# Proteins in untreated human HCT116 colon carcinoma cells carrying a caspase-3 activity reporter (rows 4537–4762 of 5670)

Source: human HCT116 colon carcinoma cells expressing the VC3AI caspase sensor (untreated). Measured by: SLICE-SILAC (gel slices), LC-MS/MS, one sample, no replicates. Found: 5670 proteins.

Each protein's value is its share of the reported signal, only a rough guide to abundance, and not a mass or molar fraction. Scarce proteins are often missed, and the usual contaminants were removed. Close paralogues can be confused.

| rank | gene | abundance (ppm) |
| --- | --- | --- |
| 4537 | RPS10-NUDT3 | 4.3 |
| 4538 | COMMD5 | 4.3 |
| 4539 | DYNLT3 | 4.3 |
| 4540 | TBPL1 | 4.3 |
| 4541 | SDE2 | 4.3 |
| 4542 | ARG2 | 4.3 |
| 4543 | GEMIN8 | 4.3 |
| 4544 | RABGAP1 | 4.3 |
| 4545 | COX18 | 4.2 |
| 4546 | YDJC | 4.2 |
| 4547 | TRIO | 4.2 |
| 4548 | CNOT11 | 4.2 |
| 4549 | BCAM | 4.2 |
| 4550 | KATNB1 | 4.2 |
| 4551 | PTRH1 | 4.2 |
| 4552 | CARNMT1 | 4.2 |
| 4553 | SIRT3 | 4.2 |
| 4554 | DEGS1 | 4.2 |
| 4555 | FPGT | 4.2 |
| 4556 | R3HCC1 | 4.2 |
| 4557 | DUS2 | 4.1 |
| 4558 | EMC4 | 4.1 |
| 4559 | CCDC127 | 4.1 |
| 4560 | FRA10AC1 | 4.1 |
| 4561 | NMT2 | 4.1 |
| 4562 | TARS2 | 4.1 |
| 4563 | HSD17B8 | 4.1 |
| 4564 | BAK1 | 4.1 |
| 4565 | TMEM192 | 4.1 |
| 4566 | SAMD12 | 4.1 |
| 4567 | BSPRY | 4.1 |
| 4568 | COMTD1 | 4.1 |
| 4569 | CAPNS2 | 4.1 |
| 4570 | MAFG/MAFK | 4.1 |
| 4571 | CA13 | 4.1 |
| 4572 | HEATR5A | 4 |
| 4573 | SLC7A1 | 4 |
| 4574 | GULP1 | 4 |
| 4575 | MRM1 | 4 |
| 4576 | CTDSPL2 | 4 |
| 4577 | MBP | 4 |
| 4578 | INPP5F | 4 |
| 4579 | TNRC6B | 4 |
| 4580 | S100A2 | 4 |
| 4581 | KNSTRN | 4 |
| 4582 | FUNDC2 | 4 |
| 4583 | NDUFAF7 | 4 |
| 4584 | MAP7D3 | 4 |
| 4585 | HLA-H | 4 |
| 4586 | HS2ST1 | 4 |
| 4587 | SGSH | 4 |
| 4588 | NCOR2 | 4 |
| 4589 | PCIF1 | 4 |
| 4590 | PTGES | 4 |
| 4591 | MCM3AP | 4 |
| 4592 | ARVCF | 4 |
| 4593 | SLC35B2 | 4 |
| 4594 | MRPS21 | 4 |
| 4595 | ARHGAP5 | 4 |
| 4596 | AKAP1 | 4 |
| 4597 | TNK1 | 4 |
| 4598 | SSH1 | 4 |
| 4599 | TRMT13 | 4 |
| 4600 | ELOA | 3.9 |
| 4601 | INTS15 | 3.9 |
| 4602 | CAMLG | 3.9 |
| 4603 | TRAPPC6B | 3.9 |
| 4604 | TMEM41A | 3.9 |
| 4605 | COMMD2 | 3.9 |
| 4606 | RABAC1 | 3.9 |
| 4607 | CEP350 | 3.9 |
| 4608 | PARS2 | 3.9 |
| 4609 | LRCH1 | 3.9 |
| 4610 | NBEAL2 | 3.9 |
| 4611 | SPCS1 | 3.9 |
| 4612 | COMMD6 | 3.9 |
| 4613 | ALG11 | 3.9 |
| 4614 | KIF3A | 3.9 |
| 4615 | ISG20L2 | 3.9 |
| 4616 | PNPLA2 | 3.9 |
| 4617 | CCDC88A | 3.9 |
| 4618 | POLR3G | 3.9 |
| 4619 | HERC5 | 3.9 |
| 4620 | MED22 | 3.9 |
| 4621 | CLN6 | 3.9 |
| 4622 | VPS8 | 3.9 |
| 4623 | TWNK | 3.9 |
| 4624 | SS18 | 3.9 |
| 4625 | CMTR2 | 3.9 |
| 4626 | VPS52 | 3.9 |
| 4627 | TCF20 | 3.9 |
| 4628 | MTARC2 | 3.9 |
| 4629 | ZCCHC17 | 3.9 |
| 4630 | PDF | 3.8 |
| 4631 | ARMC8 | 3.8 |
| 4632 | GSKIP | 3.8 |
| 4633 | CCDC12 | 3.8 |
| 4634 | NDE1 | 3.8 |
| 4635 | RAF1 | 3.8 |
| 4636 | DTNBP1 | 3.8 |
| 4637 | TUBGCP6 | 3.8 |
| 4638 | MMS22L | 3.8 |
| 4639 | E2F4 | 3.8 |
| 4640 | NECTIN2 | 3.8 |
| 4641 | TANC2 | 3.8 |
| 4642 | COMMD7 | 3.8 |
| 4643 | MRM2 | 3.8 |
| 4644 | PNISR | 3.8 |
| 4645 | TRAPPC8 | 3.8 |
| 4646 | HSPB8 | 3.8 |
| 4647 | RPAIN | 3.8 |
| 4648 | RETREG2 | 3.8 |
| 4649 | ITGB5 | 3.8 |
| 4650 | ADAM17 | 3.8 |
| 4651 | RHPN2/RHPN2P1 | 3.8 |
| 4652 | HABP2 | 3.8 |
| 4653 | TFDP1 | 3.8 |
| 4654 | SERPINB8 | 3.8 |
| 4655 | DCAF16 | 3.8 |
| 4656 | TTC39A | 3.8 |
| 4657 | CRYL1 | 3.8 |
| 4658 | MID1IP1 | 3.8 |
| 4659 | PECR | 3.7 |
| 4660 | EXOG | 3.7 |
| 4661 | DYRK1A/DYRK1B | 3.7 |
| 4662 | ECD | 3.7 |
| 4663 | MTMR12 | 3.7 |
| 4664 | RNF141 | 3.7 |
| 4665 | RNASET2 | 3.7 |
| 4666 | ALS2 | 3.7 |
| 4667 | NRBF2 | 3.7 |
| 4668 | KLHL26 | 3.7 |
| 4669 | MGAT2 | 3.7 |
| 4670 | TBCEL | 3.7 |
| 4671 | TEAD1 | 3.7 |
| 4672 | PRKCA/PRKCB | 3.7 |
| 4673 | FAM83B | 3.7 |
| 4674 | YOD1 | 3.7 |
| 4675 | LRRC7 | 3.7 |
| 4676 | SLC25A33 | 3.7 |
| 4677 | ARHGEF17 | 3.7 |
| 4678 | WFS1 | 3.7 |
| 4679 | VSIR | 3.7 |
| 4680 | CENPB | 3.6 |
| 4681 | PUS3 | 3.6 |
| 4682 | PPM1F | 3.6 |
| 4683 | CDC42EP4 | 3.6 |
| 4684 | BAD | 3.6 |
| 4685 | ISY1 | 3.6 |
| 4686 | APPL2 | 3.6 |
| 4687 | WDR83 | 3.6 |
| 4688 | WDFY3 | 3.6 |
| 4689 | TENT4B | 3.6 |
| 4690 | FHIP2B | 3.6 |
| 4691 | MPC2 | 3.6 |
| 4692 | ANKS1A | 3.6 |
| 4693 | CHMP1A | 3.6 |
| 4694 | TRIM38 | 3.6 |
| 4695 | RPS6KA4 | 3.6 |
| 4696 | JUND | 3.6 |
| 4697 | CORO1A | 3.6 |
| 4698 | FBXO28 | 3.6 |
| 4699 | DOLPP1 | 3.6 |
| 4700 | MAPT | 3.6 |
| 4701 | GALNT12 | 3.5 |
| 4702 | IRAK1 | 3.5 |
| 4703 | GPAT3 | 3.5 |
| 4704 | NUDT12 | 3.5 |
| 4705 | TMEM165 | 3.5 |
| 4706 | RNF7 | 3.5 |
| 4707 | NUSAP1 | 3.5 |
| 4708 | MAP4K2 | 3.5 |
| 4709 | LYZ | 3.5 |
| 4710 | ANAPC10 | 3.5 |
| 4711 | PRSS8 | 3.5 |
| 4712 | SLC39A14 | 3.5 |
| 4713 | NAXD | 3.5 |
| 4714 | DIAPH2 | 3.5 |
| 4715 | CDAN1 | 3.5 |
| 4716 | TAF5 | 3.5 |
| 4717 | CYB5R4 | 3.5 |
| 4718 | MEF2D | 3.5 |
| 4719 | MED29 | 3.5 |
| 4720 | PIPSL | 3.5 |
| 4721 | ELP4 | 3.5 |
| 4722 | STN1 | 3.5 |
| 4723 | ANK3 | 3.4 |
| 4724 | CCDC167 | 3.4 |
| 4725 | SIPA1L3 | 3.4 |
| 4726 | C2CD5 | 3.4 |
| 4727 | TEX30 | 3.4 |
| 4728 | WDR41 | 3.4 |
| 4729 | UQCC1 | 3.4 |
| 4730 | PMF1 | 3.4 |
| 4731 | MVK | 3.4 |
| 4732 | USP25 | 3.4 |
| 4733 | CYBC1 | 3.4 |
| 4734 | MAGED1 | 3.4 |
| 4735 | LAMTOR2 | 3.4 |
| 4736 | SBF1 | 3.4 |
| 4737 | CUX1 | 3.4 |
| 4738 | TRADD | 3.4 |
| 4739 | RAB6B | 3.4 |
| 4740 | RAB17 | 3.4 |
| 4741 | SP1 | 3.4 |
| 4742 | PLEKHM2 | 3.4 |
| 4743 | HAX1 | 3.4 |
| 4744 | KIFAP3 | 3.4 |
| 4745 | UNC119 | 3.4 |
| 4746 | CCDC88B | 3.4 |
| 4747 | SMAD3 | 3.4 |
| 4748 | UBL7 | 3.4 |
| 4749 | ZFP91 | 3.4 |
| 4750 | CLU | 3.4 |
| 4751 | ACSF2 | 3.4 |
| 4752 | MED6 | 3.3 |
| 4753 | HAUS3 | 3.3 |
| 4754 | KIF13B | 3.3 |
| 4755 | THOC7 | 3.3 |
| 4756 | ID1 | 3.3 |
| 4757 | ARHGEF5 | 3.3 |
| 4758 | CCNL1 | 3.3 |
| 4759 | AKTIP | 3.3 |
| 4760 | TTL | 3.3 |
| 4761 | ERI3 | 3.3 |
| 4762 | PDK2 | 3.3 |